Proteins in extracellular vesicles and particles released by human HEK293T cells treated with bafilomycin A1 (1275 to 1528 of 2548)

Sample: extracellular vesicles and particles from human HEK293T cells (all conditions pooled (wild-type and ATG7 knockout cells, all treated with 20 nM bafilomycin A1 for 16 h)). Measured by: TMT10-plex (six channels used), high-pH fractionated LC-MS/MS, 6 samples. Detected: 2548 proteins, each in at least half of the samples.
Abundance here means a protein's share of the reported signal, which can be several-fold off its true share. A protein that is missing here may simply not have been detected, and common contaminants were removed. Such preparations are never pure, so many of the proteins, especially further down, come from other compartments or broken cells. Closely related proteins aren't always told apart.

* ZFYVE16 – Zinc finger FYVE domain-containing protein 16 [Q7Z3T8] | 150 ppm
* STXBP1 – Syntaxin-binding protein 1 [P61764] | 150 ppm
* MTPN – Myotrophin [P58546] | 150 ppm
* EPHX1 – Epoxide hydrolase 1 [P07099] | 150 ppm
* G6PD – Glucose-6-phosphate 1-dehydrogenase [P11413] | 150 ppm
* ADCY3 – Adenylate cyclase type 3 [O60266] | 150 ppm
* FBL – rRNA 2'-O-methyltransferase fibrillarin [P22087] | 150 ppm
* RELL1 – RELT-like protein 1 [Q8IUW5] | 150 ppm
* CLN3 – Battenin [Q13286] | 150 ppm
* CORO1C – Coronin-1C [Q9ULV4] | 150 ppm
* AP1M1 – AP-1 complex subunit mu-1 [Q9BXS5] | 150 ppm
* RPA2 – Replication protein A 32 kDa subunit [P15927] | 150 ppm
* FLRT3 – Leucine-rich repeat transmembrane protein FLRT3 [Q9NZU0] | 150 ppm
* CHST3 – Carbohydrate sulfotransferase 3 [Q7LGC8] | 150 ppm
* LRP4 – Low-density lipoprotein receptor-related protein 4 [O75096] | 150 ppm
* LSR – Lipolysis-stimulated lipoprotein receptor [Q86X29] | 150 ppm
* AOC2/AOC3 – Amine oxidase [copper-containing] 2 [O75106] | 150 ppm
* MCM5 – DNA replication licensing factor MCM5 [P33992] | 150 ppm
* CHID1 – Chitinase domain-containing protein 1 [Q9BWS9] | 150 ppm
* DDR1 – Epithelial discoidin domain-containing receptor 1 [Q08345] | 140 ppm
* RRS1 – Ribosome biogenesis regulatory protein homolog [Q15050] | 140 ppm
* LRIG1 – Leucine-rich repeats and immunoglobulin-like domains protein 1 [Q96JA1] | 140 ppm
* EMD – Emerin [P50402] | 140 ppm
* HSPA2 – Heat shock-related 70 kDa protein 2 [P54652] | 140 ppm
* PIK3R4 – Phosphoinositide 3-kinase regulatory subunit 4 [Q99570] | 140 ppm
* CC2D1A – Coiled-coil and C2 domain-containing protein 1A [Q6P1N0] | 140 ppm
* ST3GAL1 – CMP-N-acetylneuraminate-beta-galactosamide-alpha-2,3-sialyltransferase 1 [Q11201] | 140 ppm
* SLC44A1 – Choline transporter-like protein 1 [Q8WWI5] | 140 ppm
* DSP – Desmoplakin [P15924] | 140 ppm
* UBE2D2/UBE2D3 – Ubiquitin-conjugating enzyme E2 D2 [P62837] | 140 ppm
* FAM91A1 – Protein FAM91A1 [Q658Y4] | 140 ppm
* FZD2 – Frizzled-2 [Q14332] | 140 ppm
* INPP5A – Inositol polyphosphate-5-phosphatase A [Q14642] | 140 ppm
* CBX3 – Chromobox protein homolog 3 [Q13185] | 140 ppm
* GCN1 – Stalled ribosome sensor GCN1 [Q92616] | 140 ppm
* ARF6 – ADP-ribosylation factor 6 [P62330] | 140 ppm
* DIPK1A – Divergent protein kinase domain 1A [Q5T7M9] | 140 ppm
* PTPRD – Receptor-type tyrosine-protein phosphatase delta [P23468] | 140 ppm
* NOG – Noggin [Q13253] | 140 ppm
* CDON – Cell adhesion molecule-related/down-regulated by oncogenes [Q4KMG0] | 140 ppm
* PARP2 – Poly [ADP-ribose] polymerase 2 [Q9UGN5] | 140 ppm
* RNF141 – RING finger protein 141 [Q8WVD5] | 140 ppm
* SLC43A2 – Large neutral amino acids transporter small subunit 4 [Q8N370] | 140 ppm
* PFKL – ATP-dependent 6-phosphofructokinase, liver type [P17858] | 140 ppm
* SNTB2 – Beta-2-syntrophin [Q13425] | 140 ppm
* ACO1 – Cytoplasmic aconitate hydratase [P21399] | 140 ppm
* SRSF9 – Serine/arginine-rich splicing factor 9 [Q13242] | 140 ppm
* FARSB – Phenylalanine--tRNA ligase beta subunit [Q9NSD9] | 140 ppm
* DDB1 – DNA damage-binding protein 1 [Q16531] | 140 ppm
* DNM2 – Dynamin-2 [P50570] | 140 ppm
* SEMA4B – Semaphorin-4B [Q9NPR2] | 140 ppm
* SLK – STE20-like serine/threonine-protein kinase [Q9H2G2] | 140 ppm
* CAB39 – Calcium-binding protein 39 [Q9Y376] | 140 ppm
* VTI1A – Vesicle transport through interaction with t-SNAREs homolog 1A [Q96AJ9] | 140 ppm
* LAMTOR3 – Ragulator complex protein LAMTOR3 [Q9UHA4] | 140 ppm
* ARL3 – ADP-ribosylation factor-like protein 3 [P36405] | 140 ppm
* BAZ1B – Tyrosine-protein kinase BAZ1B [Q9UIG0] | 140 ppm
* PSMB4 – Proteasome subunit beta type-4 [P28070] | 140 ppm
* HABP2 – Factor VII-activating protease [Q14520] | 140 ppm
* NCAPH – Condensin complex subunit 2 [Q15003] | 140 ppm
* EIF5 – Eukaryotic translation initiation factor 5 [P55010] | 140 ppm
* SEZ6L2 – Seizure 6-like protein 2 [Q6UXD5] | 140 ppm
* RPL26L1 – Ribosomal protein uL24-like [Q9UNX3] | 140 ppm
* MYO1D – Unconventional myosin-Id [O94832] | 140 ppm
* PIK3C3 – Phosphatidylinositol 3-kinase catalytic subunit type 3 [Q8NEB9] | 140 ppm
* NDRG2 – Protein NDRG2 [Q9UN36] | 140 ppm
* CSNK2B – Casein kinase II subunit beta [P67870] | 140 ppm
* SPART – Spartin [Q8N0X7] | 140 ppm
* ATP6V1D – V-type proton ATPase subunit D [Q9Y5K8] | 140 ppm
* PSMA2 – Proteasome subunit alpha type-2 [P25787] | 140 ppm
* HNRNPA0 – Heterogeneous nuclear ribonucleoprotein A0 [Q13151] | 140 ppm
* PCOLCE2 – Procollagen C-endopeptidase enhancer 2 [Q9UKZ9] | 140 ppm
* VARS1 – Valine--tRNA ligase [P26640] | 130 ppm
* RTN4 – Reticulon-4 [Q9NQC3] | 130 ppm
* CLCN6 – H(+)/Cl(-) exchange transporter 6 [P51797] | 130 ppm
* ITFG1 – T-cell immunomodulatory protein [Q8TB96] | 130 ppm
* GNL3 – Guanine nucleotide-binding protein-like 3 [Q9BVP2] | 130 ppm
* SLC6A11 – Sodium- and chloride-dependent GABA transporter 3 [P48066] | 130 ppm
* TNC – Tenascin [P24821] | 130 ppm
* RFC3 – Replication factor C subunit 3 [P40938] | 130 ppm
* GLB1L2 – Beta-galactosidase-1-like protein 2 [Q8IW92] | 130 ppm
* LRRC3 – Leucine-rich repeat-containing protein 3 [Q9BY71] | 130 ppm
* SLC12A4 – Solute carrier family 12 member 4 [Q9UP95] | 130 ppm
* ARPC1A – Actin-related protein 2/3 complex subunit 1A [Q92747] | 130 ppm
* CLDN12 – Claudin-12 [P56749] | 130 ppm
* MPP2 – MAGUK p55 subfamily member 2 [Q14168] | 130 ppm
* GFPT1 – Glutamine--fructose-6-phosphate aminotransferase [isomerizing] 1 [Q06210] | 130 ppm
* RHOU – Rho-related GTP-binding protein RhoU [Q7L0Q8] | 130 ppm
* PSMC6 – 26S proteasome regulatory subunit 10B [P62333] | 130 ppm
* RFC4 – Replication factor C subunit 4 [P35249] | 130 ppm
* ARL6IP1 – ADP-ribosylation factor-like protein 6-interacting protein 1 [Q15041] | 130 ppm
* SLC6A6 – Sodium- and chloride-dependent taurine transporter [P31641] | 130 ppm
* CENPB – Major centromere autoantigen B [P07199] | 130 ppm
* HTRA1 – Serine protease HTRA1 [Q92743] | 130 ppm
* HPSE – Heparanase [Q9Y251] | 130 ppm
* GAR1 – H/ACA ribonucleoprotein complex subunit 1 [Q9NY12] | 130 ppm
* EIF3F – Eukaryotic translation initiation factor 3 subunit F [O00303] | 130 ppm
* BMP1 – Bone morphogenetic protein 1 [P13497] | 130 ppm
* ATP8A1 – Phospholipid-transporting ATPase IA [Q9Y2Q0] | 130 ppm
* AP2M1 – AP-2 complex subunit mu [Q96CW1] | 130 ppm
* TNFRSF21 – Tumor necrosis factor receptor superfamily member 21 [O75509] | 130 ppm
* HTRA3 – Serine protease HTRA3 [P83110] | 130 ppm
* MAPRE2 – Microtubule-associated protein RP/EB family member 2 [Q15555] | 130 ppm
* CTDSP1 – Carboxy-terminal domain RNA polymerase II polypeptide A small phosphatase 1 [Q9GZU7] | 130 ppm
* NOP58 – Nucleolar protein 58 [Q9Y2X3] | 130 ppm
* SFRP2 – Secreted frizzled-related protein 2 [Q96HF1] | 130 ppm
* TMEM131 – Transmembrane protein 131 [Q92545] | 130 ppm
* PPP5C – Serine/threonine-protein phosphatase 5 [P53041] | 130 ppm
* SNRPD3 – Small nuclear ribonucleoprotein Sm D3 [P62318] | 130 ppm
* CYB5R3 – NADH-cytochrome b5 reductase 3 [P00387] | 130 ppm
* ACTR1A – Alpha-centractin [P61163] | 130 ppm
* RO60 – RNA-binding protein RO60 [P10155] | 130 ppm
* MBLAC2 – Acyl-coenzyme A thioesterase MBLAC2 [Q68D91] | 130 ppm
* SRSF7 – Serine/arginine-rich splicing factor 7 [Q16629] | 130 ppm
* SCAMP2 – Secretory carrier-associated membrane protein 2 [O15127] | 130 ppm
* SCFD1 – Sec1 family domain-containing protein 1 [Q8WVM8] | 130 ppm
* ERH – Enhancer of rudimentary homolog [P84090] | 130 ppm
* NDST1 – Bifunctional heparan sulfate N-deacetylase/N-sulfotransferase 1 [P52848] | 130 ppm
* TMEM168 – Transmembrane protein 168 [Q9H0V1] | 130 ppm
* MAPRE1 – Microtubule-associated protein RP/EB family member 1 [Q15691] | 130 ppm
* LYPLA2 – Acyl-protein thioesterase 2 [O95372] | 130 ppm
* DHCR7 – 7-dehydrocholesterol reductase [Q9UBM7] | 130 ppm
* PRRT4 – Proline-rich transmembrane protein 4 [C9JH25] | 130 ppm
* CTSH – Pro-cathepsin H [P09668] | 130 ppm
* HUWE1 – E3 ubiquitin-protein ligase HUWE1 [Q7Z6Z7] | 130 ppm
* PKP4 – Plakophilin-4 [Q99569] | 130 ppm
* COLGALT1 – Procollagen galactosyltransferase 1 [Q8NBJ5] | 130 ppm
* ACP2 – Lysosomal acid phosphatase [P11117] | 130 ppm
* MPP1 – 55 kDa erythrocyte membrane protein [Q00013] | 130 ppm
* RNF128 – E3 ubiquitin-protein ligase RNF128 [Q8TEB7] | 130 ppm
* PNP – Purine nucleoside phosphorylase [P00491] | 120 ppm
* NME1 – Nucleoside diphosphate kinase A [P15531] | 120 ppm
* GJC1 – Gap junction gamma-1 protein [P36383] | 120 ppm
* TMEM59L – Transmembrane protein 59-like [Q9UK28] | 120 ppm
* APLP1 – Amyloid beta precursor like protein 1 [P51693] | 120 ppm
* H1-3 – Histone H1.3 [P16402] | 120 ppm
* SRSF10 – Serine/arginine-rich splicing factor 10 [O75494] | 120 ppm
* WNT11 – Protein Wnt-11 [O96014] | 120 ppm
* SLC15A4 – Solute carrier family 15 member 4 [Q8N697] | 120 ppm
* ITGA2 – Integrin alpha-2 [P17301] | 120 ppm
* XPO1 – Exportin-1 [O14980] | 120 ppm
* VPS45 – Vacuolar protein sorting-associated protein 45 [Q9NRW7] | 120 ppm
* MANEA – Glycoprotein endo-alpha-1,2-mannosidase [Q5SRI9] | 120 ppm
* SERPINH1 – Serpin H1 [P50454] | 120 ppm
* B4GALT1 – Beta-1,4-galactosyltransferase 1 [P15291] | 120 ppm
* BANF1 – Barrier-to-autointegration factor [O75531] | 120 ppm
* PCBP2 – Poly(rC)-binding protein 2 [Q15366] | 120 ppm
* AHCYL2 – Adenosylhomocysteinase 3 [Q96HN2] | 120 ppm
* SLC2A3/SLC2A14 – Solute carrier family 2, facilitated glucose transporter member 3 [P11169] | 120 ppm
* CRISPLD1 – Cysteine-rich secretory protein LCCL domain-containing 1 [Q9H336] | 120 ppm
* MOB1A/MOB1B – MOB kinase activator 1A [Q9H8S9] | 120 ppm
* BUB3 – Mitotic checkpoint protein BUB3 [O43684] | 120 ppm
* SRSF6 – Serine/arginine-rich splicing factor 6 [Q13247] | 120 ppm
* SPRY1 – Protein sprouty homolog 1 [O43609] | 120 ppm
* SPAG9 – C-Jun-amino-terminal kinase-interacting protein 4 [O60271] | 120 ppm
* PCDH20 – Protocadherin-20 [Q8N6Y1] | 120 ppm
* LAPTM4B – Lysosomal-associated transmembrane protein 4B [Q86VI4] | 120 ppm
* AHNAK – Neuroblast differentiation-associated protein AHNAK [Q09666] | 120 ppm
* TPST1 – Protein-tyrosine sulfotransferase 1 [O60507] | 120 ppm
* ADCY6 – Adenylate cyclase type 6 [O43306] | 120 ppm
* STXBP2 – Syntaxin-binding protein 2 [Q15833] | 120 ppm
* SPTAN1 – Spectrin alpha chain, non-erythrocytic 1 [Q13813] | 120 ppm
* EIF4E – Eukaryotic translation initiation factor 4E [P06730] | 120 ppm
* PCDH18 – Protocadherin-18 [Q9HCL0] | 120 ppm
* SMC2 – Structural maintenance of chromosomes protein 2 [O95347] | 120 ppm
* ADAM19 – Disintegrin and metalloproteinase domain-containing protein 19 [Q9H013] | 120 ppm
* SLC25A3 – Solute carrier family 25 member 3 [Q00325] | 120 ppm
* CRTAP – Cartilage-associated protein [O75718] | 120 ppm
* RPA1 – Replication protein A 70 kDa DNA-binding subunit [P27694] | 120 ppm
* PIP4K2A/PIP4K2B – Phosphatidylinositol 5-phosphate 4-kinase type-2 alpha [P48426] | 120 ppm
* KHNYN – Protein KHNYN [O15037] | 120 ppm
* BLVRB – Flavin reductase (NADPH) [P30043] | 120 ppm
* DRG1 – Developmentally-regulated GTP-binding protein 1 [Q9Y295] | 120 ppm
* LOXL2 – Lysyl oxidase homolog 2 [Q9Y4K0] | 120 ppm
* SEMA4D – Semaphorin-4D [Q92854] | 120 ppm
* RAB3GAP1 – Rab3 GTPase-activating protein catalytic subunit [Q15042] | 120 ppm
* PTBP1 – Polypyrimidine tract-binding protein 1 [P26599] | 120 ppm
* BOP1 – Ribosome biogenesis protein BOP1 [Q14137] | 120 ppm
* WWOX – WW domain-containing oxidoreductase [Q9NZC7] | 120 ppm
* EFTUD2 – 116 kDa U5 small nuclear ribonucleoprotein component [Q15029] | 120 ppm
* ATP8B2 – Phospholipid-transporting ATPase ID [P98198] | 120 ppm
* LAYN – Layilin [Q6UX15] | 120 ppm
* GSPT1/GSPT2 – Eukaryotic peptide chain release factor GTP-binding subunit ERF3A [P15170] | 120 ppm
* CDC42BPA – Serine/threonine-protein kinase MRCK alpha [Q5VT25] | 120 ppm
* EFNB3 – Ephrin-B3 [Q15768] | 120 ppm
* CSPG4 – Chondroitin sulfate proteoglycan 4 [Q6UVK1] | 120 ppm
* TSPAN13 – Tetraspanin-13 [O95857] | 120 ppm
* ATP5F1B – ATP synthase F(1) complex subunit beta, mitochondrial [P06576] | 110 ppm
* USP5 – Ubiquitin carboxyl-terminal hydrolase 5 [P45974] | 110 ppm
* UXS1 – UDP-glucuronic acid decarboxylase 1 [Q8NBZ7] | 110 ppm
* NAMPT – Nicotinamide phosphoribosyltransferase [P43490] | 110 ppm
* TMEM104 – Transmembrane protein 104 [Q8NE00] | 110 ppm
* TOM1L2 – TOM1-like protein 2 [Q6ZVM7] | 110 ppm
* SET/SETSIP – Protein SET [Q01105] | 110 ppm
* SNX1 – Sorting nexin-1 [Q13596] | 110 ppm
* ANKRD46 – Ankyrin repeat domain-containing protein 46 [Q86W74] | 110 ppm
* DDX6 – Probable ATP-dependent RNA helicase DDX6 [P26196] | 110 ppm
* RHOG – Rho-related GTP-binding protein RhoG [P84095] | 110 ppm
* CCDC50 – Coiled-coil domain-containing protein 50 [Q8IVM0] | 110 ppm
* FMNL2 – Formin-like protein 2 [Q96PY5] | 110 ppm
* GPS1 – COP9 signalosome complex subunit 1 [Q13098] | 110 ppm
* QSOX1 – Sulfhydryl oxidase 1 [O00391] | 110 ppm
* S100A11 – Protein S100-A11 [P31949] | 110 ppm
* RTRAF – RNA transcription, translation and transport factor protein [Q9Y224] | 110 ppm
* GLO1 – Lactoylglutathione lyase [Q04760] | 110 ppm
* EDF1 – Endothelial differentiation-related factor 1 [O60869] | 110 ppm
* PSMA5 – Proteasome subunit alpha type-5 [P28066] | 110 ppm
* LAMA1 – Laminin subunit alpha-1 [P25391] | 110 ppm
* LYAR – Cell growth-regulating nucleolar protein [Q9NX58] | 110 ppm
* NAP1L4 – Nucleosome assembly protein 1-like 4 [Q99733] | 110 ppm
* PPP3CA – Protein phosphatase 3 catalytic subunit alpha [Q08209] | 110 ppm
* STMN3 – Stathmin-3 [Q9NZ72] | 110 ppm
* TOMM70 – Mitochondrial import receptor subunit TOM70 [O94826] | 110 ppm
* TMEM230 – Transmembrane protein 230 [Q96A57] | 110 ppm
* TMUB1 – Transmembrane and ubiquitin-like domain-containing protein 1 [Q9BVT8] | 110 ppm
* PCNX1 – Pecanex-like protein 1 [Q96RV3] | 110 ppm
* PTPRJ – Receptor-type tyrosine-protein phosphatase eta [Q12913] | 110 ppm
* RBM39 – RNA-binding protein 39 [Q14498] | 110 ppm
* ELAPOR2 – Endosome/lysosome-associated apoptosis and autophagy regulator family member 2 [A8MWY0] | 110 ppm
* HACD3 – Very-long-chain (3R)-3-hydroxyacyl-CoA dehydratase 3 [Q9P035] | 110 ppm
* CSPG5 – Chondroitin sulfate proteoglycan 5 [O95196] | 110 ppm
* MEMO1 – Protein MEMO1 [Q9Y316] | 110 ppm
* SCPEP1 – Retinoid-inducible serine carboxypeptidase [Q9HB40] | 110 ppm
* ABHD14A – Protein ABHD14A [Q9BUJ0] | 110 ppm
* CADM1 – Cell adhesion molecule 1 [Q9BY67] | 110 ppm
* ATP6V1C1 – V-type proton ATPase subunit C 1 [P21283] | 110 ppm
* UBE2C – Ubiquitin-conjugating enzyme E2 C [O00762] | 110 ppm
* FSTL1 – Follistatin-related protein 1 [Q12841] | 110 ppm
* FARSA – Phenylalanine--tRNA ligase alpha subunit [Q9Y285] | 110 ppm
* UCHL3 – Ubiquitin carboxyl-terminal hydrolase isozyme L3 [P15374] | 110 ppm
* DESI2 – Deubiquitinase DESI2 [Q9BSY9] | 110 ppm
* COMP – Cartilage oligomeric matrix protein [P49747] | 110 ppm
* CRK – Adapter molecule crk [P46108] | 110 ppm
* B3GNT5 – Lactosylceramide 1,3-N-acetyl-beta-D-glucosaminyltransferase [Q9BYG0] | 110 ppm
* SFT2D2 – Vesicle transport protein SFT2B [O95562] | 110 ppm
* ATG13 – Autophagy-related protein 13 [O75143] | 110 ppm
* TALDO1 – Transaldolase [P37837] | 110 ppm
* SLC7A11 – Cystine/glutamate transporter [Q9UPY5] | 110 ppm
* GGA1 – ADP-ribosylation factor-binding protein GGA1 [Q9UJY5] | 110 ppm
* PEF1 – Peflin [Q9UBV8] | 110 ppm
* CALCB – Calcitonin gene-related peptide 2 [P10092] | 110 ppm
* HMGB1/HMGB1P1 – High mobility group protein B1 [P09429] | 110 ppm
* PGM2 – Phosphopentomutase [Q96G03] | 110 ppm
* TOR1AIP2 – Torsin-1A-interacting protein 2 [Q8NFQ8] | 100 ppm
* CCDC126 – Coiled-coil domain-containing protein 126 [Q96EE4] | 100 ppm
* ZDHHC7 – Palmitoyltransferase ZDHHC7 [Q9NXF8] | 100 ppm
* GSTM3/GSTM5 – Glutathione S-transferase Mu 3 [P21266] | 100 ppm
* ABI1 – Abl interactor 1 [Q8IZP0] | 100 ppm
* NUP93 – Nuclear pore complex protein Nup93 [Q8N1F7] | 100 ppm
* CCNB1 – G2/mitotic-specific cyclin-B1 [P14635] | 100 ppm
* ACTN1 – Alpha-actinin-1 [P12814] | 100 ppm
* LAMTOR5 – Ragulator complex protein LAMTOR5 [O43504] | 100 ppm
* COPZ1 – Coatomer subunit zeta-1 [P61923] | 100 ppm
* WDR18 – WD repeat-containing protein 18 [Q9BV38] | 100 ppm